Title: Trypanosoma cruzi TCDM_02118 (RNA-binding protein)

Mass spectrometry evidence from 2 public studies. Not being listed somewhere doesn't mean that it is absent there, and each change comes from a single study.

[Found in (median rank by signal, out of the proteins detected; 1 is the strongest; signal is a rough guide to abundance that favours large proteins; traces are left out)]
  cultured cells — no. 370 of 3400 (2 studies, 140 to 590)
  cultured cells (Trypanosoma cruzi with Rattus norvegicus) — no. 520 of 3100 (1 study)

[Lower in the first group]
  Trypanosoma cruzi Sylvio X10 metacyclic trypomastigotes purified from culture vs Trypanosoma cruzi Sylvio X10 epimastigotes from axenic culture; metacyclic trypomastigotes vs epimastigotes: 2.8-fold (n=4)
  Trypanosoma cruzi Sylvio X10 amastigotes purified from infected H9-C2 cardiomyocyte cultures vs Trypanosoma cruzi Sylvio X10 epimastigotes from axenic culture; amastigotes vs epimastigotes: 2.6-fold (n=4)